## Ubiquitin thioesterase OTU1 (YOD1), Homo sapiens [Q5VVQ6]

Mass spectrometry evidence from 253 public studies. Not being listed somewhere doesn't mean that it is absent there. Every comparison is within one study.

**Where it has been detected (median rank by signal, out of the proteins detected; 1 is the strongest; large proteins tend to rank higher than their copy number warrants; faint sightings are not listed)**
- blood | no. 190 of 2000 (2 studies, 55 to 320)
- bone marrow reticulocytes | no. 250 of 1700 (1 study)
- red blood cells | no. 170 of 620 (6 studies, 100 to 230)
- intervertebral disc | no. 270 of 1400 (1 study)
- reticulocytes | no. 250 of 1200 (1 study)
- stratum corneum | no. 600 of 3500 (1 study)
- infected red blood cells (Plasmodium falciparum with Homo sapiens) | no. 640 of 1900 (1 study)
- brain | no. 760 of 2500 (2 studies, 200 to 1300)
- thrombus | no. 680 of 1800 (2 studies, 660 to 710)
- HEL92.1.7 cells | no. 1400 of 5800 (1 study)
- intervertebral disc (Homo sapiens with Mycobacterium tuberculosis) | no. 680 of 1400 (1 study)
- H460 cells | no. 1500 of 6500 (1 study)
- endometrial organoids | no. 620 of 1100 (1 study)
- colorectal cancer organoids | no. 1600 of 6400 (1 study)
- HEL cells | no. 1700 of 5500 (1 study)
- urine | no. 1100 of 2300 (1 study)
- mural thrombus | no. 1000 of 1700 (1 study)
- organotypic epidermis | no. 2000 of 6700 (1 study)
- SET-2 cells | no. 1900 of 5900 (1 study)
- uterine fluid | no. 1300 of 2400 (1 study)
- surgical drain fluid | no. 1100 of 1700 (1 study)
- blastocyst | no. 2000 of 5800 (1 study)
- UT-7 cells | no. 2100 of 5900 (1 study)
- K562 cells | no. 2100 of 6100 (21 studies, middle half 1800 to 2600)
- germinal vesicle oocytes | no. 2200 of 6000 (1 study)
- skin organoid epidermis | no. 2400 of 7100 (1 study)
- kidney | no. 1600 of 3000 (1 study)
- platelets | no. 1800 of 3500 (5 studies, 1300 to 1900)
- skull | no. 1900 of 4200 (2 studies, 1800 to 2100)
- skeletal muscle | no. 2000 of 4400 (2 studies, 1700 to 2300)
- CA1 region of hippocampus | no. 2300 of 5300 (1 study)
- bronchoalveolar lavage fluid | no. 2100 of 4600 (1 study)
- blood platelets | no. 1900 of 3700 (2 studies, 1800 to 2000)
- frontal cortex | no. 2400 of 5500 (2 studies, 2200 to 2500)
- substantia nigra | no. 2300 of 5000 (2 studies, 1700 to 2900)
- blood neutrophils | no. 2000 of 4000 (3 studies, 440 to 2500)
- small airway | no. 1700 of 2600 (1 study)
- imBMEP-A cells | no. 1900 of 3500 (1 study)
- skull bone marrow | no. 2200 of 4300 (1 study)
- breast | no. 2900 of 7300 (1 study)
- vertebra | no. 2600 of 5700 (1 study)
- medulloblastoma | no. 3200 of 8200 (1 study)
- SK-N-BE(2) cells | no. 3100 of 7600 (1 study)
- peripheral blood mononuclear cells | no. 2800 of 6500 (2 studies, 2700 to 3000)
- Purkinje cells | no. 2100 of 3400 (1 study)
- medulloblastoma tumor | no. 3200 of 8300 (1 study)
- transplanted colon organoids | no. 2900 of 6700 (1 study)
- anterior lens capsule | no. 2700 of 5500 (1 study)
- lung | no. 3700 of 9800 (2 studies, 3000 to 4300)
- entorhinal cortex | no. 2600 of 4800 (1 study)
- pelvis | no. 2800 of 5400 (1 study)
- HEK293T cells (Homo sapiens with Severe acute respiratory syndrome coronavirus 2) | no. 2800 of 5200 (1 study)
- choroid plexus organoids | no. 3100 of 6300 (1 study)
- OV81.2 cells | no. 3300 of 7200 (1 study)
- prostate cancer cells | no. 3900 of 9600 (1 study)
- A673 cells | no. 3100 of 6300 (1 study)
- hippocampus | no. 2900 of 5300 (1 study)
- MEG-01 cells | no. 3400 of 7300 (2 studies, 2800 to 3900)
- HEK293 cells | no. 3400 of 7200 (22 studies, middle half 2800 to 4200)
- 22Rv1 cells | no. 3100 of 5800 (2 studies, 2900 to 3200)
- pelvis bone marrow | no. 3000 of 5500 (1 study)
- placenta barrier model | no. 3500 of 7000 (1 study)
- HEK293T cells | no. 3500 of 7200 (18 studies, middle half 3100 to 4500)
- A2780 cells | no. 3600 of 7600 (2 studies, 3000 to 4300)
- prefrontal cortex | no. 3900 of 8500 (1 study)
- aortic smooth muscle cells | no. 3000 of 5300 (1 study)
- Huh7 cells | no. 3800 of 8200 (5 studies, 3400 to 4800)
- HT-1080 cells | no. 3900 of 8500 (2 studies, 2500 to 5300)
- LM3 cells | no. 3100 of 5300 (1 study)
- esophagus | no. 3400 of 6000 (1 study)
- neutrophils | no. 3100 of 5000 (1 study)
- sperm | no. 3600 of 6800 (2 studies, 2800 to 4400)
- Huh7 cells (Homo sapiens with MERS coronavirus) | no. 3600 of 6900 (1 study)
- HFFF-TERT fibroblasts (Homo sapiens with Human betaherpesvirus 5) | no. 3900 of 7800 (1 study)
- A549-ACE2 cells | no. 3200 of 5100 (1 study)
- cancer cell lines | no. 3900 of 7300 (1 study)
- OCI-Ly1 cells | no. 4100 of 7900 (1 study)
- perirhinal cortex | no. 3300 of 4900 (1 study)
- Ramos cells | no. 3900 of 6800 (1 study)
- MEL202 R625G-DEG cells | no. 4200 of 7900 (1 study)
- MV4-11 cells | no. 4000 of 7400 (1 study)
- cerebral organoids | no. 4000 of 7200 (2 studies, 3900 to 4100)
- myocardium | no. 3700 of 6000 (1 study)
- lentoid bodies | no. 4500 of 8700 (1 study)
- Huh7 cells (Homo sapiens with SARS coronavirus) | no. 3900 of 6500 (1 study)
- colon goblet cells | no. 4100 of 6800 (1 study)
- U2OS cells | no. 4500 of 8100 (4 studies, 3600 to 5200)
- HaCaT cells (Homo sapiens with Human alphaherpesvirus 1) | no. 4100 of 6600 (1 study)
- microglia | no. 4300 of 7200 (1 study)
- GP2d cells | no. 4000 of 6200 (1 study)
- induced neurons | no. 4600 of 8000 (2 studies, 3000 to 6100)
- cerebral cortex | no. 4000 of 6100 (2 studies, 3800 to 4200)
- QBI-293 cells | no. 4300 of 7000 (1 study)
- iPSC-derived retinal pigment epithelium | no. 4500 of 7600 (1 study)
- NCI-H1568 cells | no. 4400 of 7200 (1 study)
- MDA-MB-231 cells | no. 4200 of 6500 (6 studies, 2500 to 5300)
- A549 cells (Homo sapiens with Influenza A virus) | no. 4800 of 8600 (1 study)
- Jurkat cells | no. 4500 of 7500 (8 studies, middle half 3800 to 4900)
- iPSC-derived dopaminergic neurons | no. 4900 of 8800 (1 study)
- skin tumor | no. 4200 of 6500 (1 study)
- MD55A3 cells | no. 4600 of 7700 (1 study)
- 293T cells (Homo sapiens with Severe acute respiratory syndrome coronavirus 2) | no. 4600 of 7600 (1 study)
- U937 cells | no. 4500 of 7300 (1 study)
- 293T cells | no. 4600 of 7600 (1 study)
- thoracic aorta | no. 4400 of 6800 (1 study)
- MM6 cells | no. 4100 of 5900 (1 study)
- SK-MEL-147 cells | no. 4800 of 8000 (1 study)
- cardiac organoids | no. 4400 of 6600 (1 study)
- SW1463 cells | no. 5000 of 8600 (1 study)
- metastatic pancreatic ductal adenocarcinoma tumor | no. 4500 of 7000 (1 study)
- SUM159PT cells | no. 4600 of 7200 (1 study)
- Flp-In T-REx 293 cells | no. 5000 of 8300 (1 study)
- SK-MEL-2 cells | no. 4900 of 8000 (1 study)
- HT-29 cells | no. 4500 of 6800 (1 study)
- Huh7 cells (Homo sapiens with Severe acute respiratory syndrome coronavirus 2) | no. 4800 of 7600 (1 study)
- AML cells | no. 4500 of 6600 (1 study)
- MM.1S cells | no. 4600 of 7000 (3 studies, 3500 to 4800)
- A549 cells | no. 4700 of 7100 (2 studies, 3900 to 5500)
- LNCaP cells | no. 4400 of 6300 (1 study)
- fibroblasts (Homo sapiens with human cytomegalovirus) | no. 4500 of 6600 (1 study)
- HCT116 cells | no. 5100 of 8400 (2 studies, 3900 to 6300)
- RKO cells | no. 4700 of 7000 (3 studies, 3200 to 4900)
- SW480 cells | no. 5100 of 8200 (2 studies, 5000 to 5100)
- pancreatic islets | no. 4800 of 6900 (1 study)
- PC-3 cells | no. 5000 of 7500 (3 studies, 4800 to 5200)
- NCI-H929 cells | no. 5400 of 8500 (1 study)
- liver | no. 5100 of 7500 (2 studies, 4800 to 5300)
- OPM-2 cells | no. 5300 of 8100 (1 study)
- HEK293 Flp-In cells | no. 5400 of 8400 (1 study)
- T-ALL cells | no. 5100 of 7500 (1 study)
- MCF10A cells | no. 5400 of 8300 (2 studies, 4400 to 6400)
- HMy2.C1R cells | no. 5200 of 7700 (1 study)
- BLM cells | no. 5200 of 7700 (1 study)
- colorectal tumor | no. 6000 of 10000 (1 study)
- MDA-MB-468 cells | no. 5600 of 8800 (2 studies, 4100 to 7100)
- T-REx-293 cells | no. 5700 of 8900 (1 study)
- colon organoids | no. 5200 of 7500 (1 study)
- HepG2 cells | no. 5500 of 8200 (3 studies, 4000 to 6200)
- SH-SY5Y cells | no. 5500 of 8400 (5 studies, 4300 to 5900)
- trophectoderm-like cells | no. 5700 of 8600 (1 study)
- NALM-6 cells | no. 5600 of 8100 (1 study)
- foreskin fibroblasts | no. 6000 of 9000 (1 study)
- lymphoma cell lines | no. 6100 of 9100 (1 study)
- SNU-C5 cells (Homo sapiens with Escherichia coli) | no. 6100 of 9100 (1 study)
- SK-MEL-28 cells | no. 6800 of 11000 (1 study)
- induced pluripotent stem cells | no. 6600 of 9600 (1 study)
- embryoid bodies | no. 6600 of 9500 (1 study)
- LS180 cells | no. 7300 of 11000 (1 study)
- 1321N1 cells | no. 7300 of 11000 (1 study)

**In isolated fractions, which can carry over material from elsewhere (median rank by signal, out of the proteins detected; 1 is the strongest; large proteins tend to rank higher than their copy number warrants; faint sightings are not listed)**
- blood, depleted of abundant proteins | no. 320 of 1100 (1 study)
- colorectal cancer organoids, culture medium | no. 930 of 3700 (1 study)

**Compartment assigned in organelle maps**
- cytosol, including cytoskeleton | HCC827 cells
- cytosol | HEK293 cells

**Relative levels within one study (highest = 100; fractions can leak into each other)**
- prostate cancer cell lines 100, haematopoietic and lymphoid cancer cell lines 78, bone cancer cell lines 47, biliary tract cancer cell lines 47, down to central nervous system cancer cell lines 22
- SK-BR-3 cells 100, HCC1569 cells 61, HCC1954 cells 59, HCC1937 cells 59, down to MCF7 cells 24
- CAL-51 cells 100, HCC1419 cells 52, BT-20 cells 51, T47D cells 49, down to MCF7 cells 16
- SUM185PE cells 100, HCC1599 cells 50, MDA-MB-453 cells 37, MDA-MB-468 cells 37, down to BT-549 cells 30
- HEL92.1.7 cells 100, SET-2 cells 64, UT-7 cells 55, MM6 cells 12, down to OCI-AML3 cells 2
- A3 cells 100, Jurkat cells 97, P12-ICHIKAWA cells 96, RPMI-8402 cells 83, down to RCH-ACV cells 10
- HEK293T cells 100, Jurkat cells 39, CAL-33 cells 21, SK-N-AS cells 10
- Hep3B cells 100, Huh7 cells 79, SNU-182 cells 73, HuH-1 cells 59, down to HLE cells 2
- K562 cells 100, SK-MEL-2 cells 16, SK-MEL-147 cells 15, Jurkat cells 13, down to NCI-H2030 cells 2
- K562 cells 100, MOLM-16 cells 19, NOMO-1 cells 14

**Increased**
- 22Rv1 prostate cancer cells vs benign RWPE-1 cells, both in MEM [human 22Rv1 prostate cancer cells vs human RWPE-1 benign prostate epithelial cells]: 2× (n=3)
- CR-1-31-B (10 nM, 36 h) vs DMSO [human A375 melanoma cells]: 2.1× (n=4)
- CR-1-31-B (10 nM, 36 h) vs DMSO [BRAF-inhibitor-resistant human A375R melanoma cells selected with PLX4032]: 2.2× (n=4)
- SARS-CoV-2 infection (24 h) vs uninfected [human A549-ACE2 cells]: 1.4× (n=2)
- EBV infection (2 days) vs uninfected [primary B cells isolated from human peripheral blood and cultured]: 1.6× (n=3)
- prototypic OROV BeAn infection vs mock [brain organoids derived from human induced pluripotent stem cells]: 1.8× (n=3)
- DZNep vs vehicle, SARS-CoV-2 infected [primary normal human bronchial epithelial cells (NHBE) grown in culture]: 1.8× (n=6)
- differentiated cells vs stem cells [differentiated epithelial cells of human colon organoids grown in vitro vs stem cells of human colon organoids grown in vitro]: 1.5× (n=3)
- cortical organoids (IDMA medium) vs undifferentiated iPSCs [10-week cortical organoids differentiated from human induced pluripotent stem cells vs human induced pluripotent stem cells (UCLiOO017-A-1 line)]: quantified only in IDMA organoid (n=3)
- cortical organoids (BrainPhys medium) vs undifferentiated iPSCs [10-week cortical organoids differentiated from human induced pluripotent stem cells vs human induced pluripotent stem cells (UCLiOO017-A-1 line)]: quantified only in BrainPhys organoid (n=3)
- FBL knockdown vs scrambled control, 96 h [cultured human cells]: 1.5× (n=3)
- embryoid bodies vs iPSCs [embryoid bodies differentiated from human hi12 iPSCs vs human hi12 induced pluripotent stem cells]: 1.6× (n=3)
- orthochromatic stage vs polychromatophilic stage [FACS-sorted erythroid cells from in vitro differentiation of human CD34+ hematopoietic stem and progenitor cells]: 2.8× (n=4)
- indisulam (24 h) vs DMSO [human HCT116 cells]: 1.9× (n=6)
- hypoxia (1% O2, 1 week) vs normoxia (21% O2) [human HEK293 wild-type cells]: 1.6× (n=3)
- MLN4924 vs DMSO in complete medium [human HEK293T cells]: 1.7× (n=4)
- MLN4924 vs DMSO in cysteine-free medium [human HEK293T cells]: 1.6× (n=4)
- miR-940 overexpression vs control pre-miR transfection [human HT-1080 fibrosarcoma cells]: 1.7× (n=4)
- elesclomol with CuCl2 vs vehicle (DMSO) [human HT-1080 fibrosarcoma cells]: 1.4× (n=3)
- day 7 vs day 0 of differentiation [human imBMEP-A immortalized bone marrow erythroid progenitor cells]: 4.1× (n=8)
- hydrogen peroxide (2 h, lysed 24 h later) vs untreated [proliferative early-passage human IMR90 lung fibroblasts]: 1.6× (n=3)
- day 1 vs day 0 of neuronal differentiation [H9 human embryonic stem cells differentiating into induced neurons by NGN2 induction]: 1.6× (n=2)
- day 2 vs day 0 of neuronal differentiation [H9 human embryonic stem cells differentiating into induced neurons by NGN2 induction]: 1.8× (n=2)
- day 4 vs day 0 of neuronal differentiation [H9 human embryonic stem cells differentiating into induced neurons by NGN2 induction]: 2.5× (n=2)
- day 6 vs day 0 of neuronal differentiation [H9 human embryonic stem cells differentiating into induced neurons by NGN2 induction]: 3.1× (n=2); this study has 3 more such comparisons
- day 17 of differentiation vs day 0 [human induced pluripotent stem cells differentiated into keratinocytes in culture]: 2.5× (n=5)
- ATP6V1E1 knockdown vs non-targeting control [lysosomes isolated by Lyso-IP from human K562 CRISPRi cells (total lysosomal extract)]: 2.6× (n=3)
- imatinib-resistant ImR vs parental K562, both drug-free [human K562 chronic myeloid leukemia cells and their imatinib-resistant derivative ImR]: 1.7× (n=4)
- 10 nM R1881 vs ethanol vehicle [human LNCaP cells grown in charcoal-stripped serum medium]: 1.8× (n=3)
- PLXNB2 siRNA knockdown vs control siRNA, both as clusters [human MDA-MB-231 breast cancer cells]: 2.9× (n=3)
- CD44 siRNA knockdown vs control [human MDA-MB-231 breast cancer cells]: 1.3× (n=3)
- day 59 duct-like organoids vs day 13 pancreatic progenitors [pancreatic cells differentiated in vitro from human embryonic stem cell line HUES8]: 1.4× (n=3)
- 12 h after enzymatic dissociation vs undissociated monolayer [human induced pluripotent stem cell-derived retinal pigment epithelium monolayers]: 1.4× (n=3)
- rosiglitazone vs DMSO (8 days) [in vitro differentiated human SGBS adipocytes]: 1.8× (n=3)
- 10 µM TBBPS vs DMSO (8 days) [in vitro differentiated human SGBS adipocytes]: 2.1× (n=4)
- 10 µM TCBPS vs DMSO (8 days) [in vitro differentiated human SGBS adipocytes]: 2× (n=4)
- retinoic acid then retinoic acid plus TPA in 10% FBS for 6 days vs undifferentiated [human SH-SY5Y neuroblastoma cells]: 3× (n=3)
- abrocitinib 4 weeks vs before treatment, lesional skin [skin tape strips from adults with moderate-to-severe atopic dermatitis, abrocitinib arm]: 1.9× (n=11)
- periprosthetic joint infection vs non-infectious arthroplasty failure [sonicate fluid from arthroplasty components removed at revision surgery from people]: 2.3× (n=24)
- DON plus prostratin vs untreated [human U1 promonocytic cells latently infected with HIV-1]: 1.4× (n=3)
- reconditioning with whole blood vs decellularized [tissue-engineered human veins]: 2.5× (n=15)

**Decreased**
- triple-negative breast tumor vs matched adjacent non-tumor tissue [surgically resected breast tissue from patients with triple-negative breast cancer]: 7.6× (n=9)
- TM9SF2 knockdown vs non-targeting shRNA control [human H460 lung cancer cells]: 2.1× (n=3)
- E326K GCase overexpression vs empty vector [human Flp-In T-REx HEK293 cells inducibly expressing V5-FLAG-tagged GCase or empty vector]: 1.4× (n=2)
- day 60 vs day 5 of maturation, wild type [human iPSC-derived cardiomyocytes]: 6.8× (n=3)
- day 60 vs day 5 of maturation, cTnC D65A mutant [human iPSC-derived cardiomyocytes]: 3.7× (n=3)
- basal-out suspension culture vs Matrigel culture, both in differentiation medium for 6 days [human jejunal enteroids derived from adult stem cells]: quantified only in Matrigel enteroids (n=4)
- chronic BRAF-inhibitor resistant vs parental, both DMSO-treated [human K029A melanoma cells]: 1.5× (n=3)
- lung tumor vs normal tumor-adjacent tissue [lung tissue of non-small cell lung cancer patients]: 2.2× (n=25)
- SW620 vs SW480 cells [human SW620 colorectal adenocarcinoma cells vs human SW480 colorectal adenocarcinoma cells]: 1.5× (n=3)

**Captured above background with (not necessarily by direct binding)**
- HA-Ub-PA probe pull-down vs no-probe control [anti-HA pull-downs of lysate from human BT549 breast cancer cells]: quantified only in HA-Ub-PA probe (n=2)
- Ub-ADPr probe pull-down vs Ub75 control probe, without H2O2 [streptavidin pull-downs of biotinylated ubiquitin probes from human cell lysate]: quantified only in Ub-ADPr no H2O2 (n=3)
- APEX2-ULK1 vs APEX2 alone, both with non-targeting siRNA [APEX2 proximity-labelling streptavidin pull-downs from human HEK293 Flp-In T-REx cells]: 6.1× (n=3)
- APEX2-ULK1 vs APEX2 alone, both with FIP200 siRNA [APEX2 proximity-labelling streptavidin pull-downs from human HEK293 Flp-In T-REx cells]: 3× (n=3)
- TwinStrep-AMPK alpha1 pull-down vs vector control pull-down [Strep affinity pull-downs from human HEK293T cells]: 14× (n=3)
- mature ISG15 bait vs eDHFR bait, both with interferon-α for 24 h [anti-FLAG Virotrap particle pull-downs from human HEK293T cells]: 4.8× (n=4)
- non-conjugatable ISG15 bait vs eDHFR bait, both with interferon-α for 24 h [anti-FLAG Virotrap particle pull-downs from human HEK293T cells]: 3.9× (n=4)
- ISG15 precursor bait vs eDHFR bait, both with interferon-α for 24 h [anti-FLAG Virotrap particle pull-downs from human HEK293T cells]: 3.5× (n=4)
- ZFAND1 N-terminal proteoform pull-down vs eDHFR control [Virotrap particle anti-FLAG pull-downs from human HEK293T cells]: quantified only in ZFAND1 proteoform (n=3)
- HA-Ub-PA probe pull-down vs no-probe control [anti-HA pull-downs from human SH-SY5Y neuroblastoma cell lysates]: quantified only in probe, DMSO (n=2)
- APEX2-ULK1 wild type vs APEX2 alone, both tethered to mitochondria [APEX2 proximity-labelling streptavidin pull-downs from human U2OS Flp-In T-REx cells expressing mitochondria-anchored FRB-FIS1]: 5.6× (n=3)

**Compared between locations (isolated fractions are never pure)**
- immune-enriched vs tumor-enriched cellular neighborhood [archival FFPE triple-negative breast cancer tissue, laser-microdissected cellular neighborhoods]: 3.3× higher (n=4)
- hiPS cells vs HEK293 cells, both carrying inducible KRAB-dCas9 [Homo sapiens]: 18× lower (n=3)
- skull vs pelvis [Homo sapiens]: 1.7× higher (n=15)
- skull vs vertebra [Homo sapiens]: 1.5× higher (n=15)

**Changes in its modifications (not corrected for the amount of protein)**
- S129 phosphorylation (Q5VVQ6): 30 min anti-IgM stimulation vs unstimulated, both with DMSO solvent [human BL-2 Burkitt lymphoma cells]: 1.5× lower (n=2)
- S129 phosphorylation (Q5VVQ6): 14H SGK inhibitor vs DMSO, both with IGF1 [human HEK293 cells]: 2× lower (n=3)
- S129 phosphorylation (Q5VVQ6): 8 days vs 0 min of differentiation [human pluripotent stem cells differentiating into cerebral organoids]: 2.3× higher (n=4)
- S139 phosphorylation (Q5VVQ6): 30 min anti-IgM stimulation vs unstimulated, both with DMSO solvent [human BL-2 Burkitt lymphoma cells]: 2.6× higher (n=2)